# COMMD10 (COMM domain containing 10), Sus scrofa [A0A287AYH8]

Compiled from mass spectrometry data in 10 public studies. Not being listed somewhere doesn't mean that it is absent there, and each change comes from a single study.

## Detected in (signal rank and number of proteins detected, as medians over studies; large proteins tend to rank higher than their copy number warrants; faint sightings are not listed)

- anterior pituitary cells: no. 2800 of 6400 (1 study)
- distal colon: no. 2100 of 3200 (1 study)
- lung: no. 2600 of 4600 (1 study)
- kidney: no. 2300 of 3300 (1 study)
- endometrium: no. 3200 of 5100 (1 study)
- right ventricle: no. 3200 of 5000 (1 study)
- left ventricle: no. 3300 of 5000 (1 study)
- lung: no. 3800 of 6100 (1 study)
- left atrium: no. 3600 of 5200 (1 study)
- pancreas: no. 4300 of 6900 (1 study)
- pancreatic ductal organoids: no. 5200 of 8300 (1 study)

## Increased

- 240 days vs 60 days of age [backfat of Ningxiang barrow pigs]: 1.4-fold (n=3)
- 360 days vs 60 days of age [backfat of Ningxiang barrow pigs]: 1.3-fold (n=3)